Homo sapiens A8K4T6 (26S proteasome non-ATPase regulatory subunit 5)

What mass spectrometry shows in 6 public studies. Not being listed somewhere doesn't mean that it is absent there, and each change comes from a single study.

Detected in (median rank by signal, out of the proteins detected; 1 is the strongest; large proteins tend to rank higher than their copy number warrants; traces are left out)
- gingival fibroblasts (Homo sapiens with Human alphaherpesvirus 1): no. 780 of 5200 (1 study)
- craniopharyngioma: no. 1300 of 5300 (1 study)
- hTERT-BJ-5ta fibroblasts: no. 1300 of 2300 (1 study)
- coronary artery smooth muscle cells: no. 1700 of 3700 (2 studies, 1200 to 2300)

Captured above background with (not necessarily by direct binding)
- anti-FLAG (FLAG-TCF7L1) pull-down vs IgG control — chromatin immunoprecipitates from doxycycline-induced human H9-TCF7L1 embryonic stem cells — quantified only in FLAG-TCF7L1 (n=3)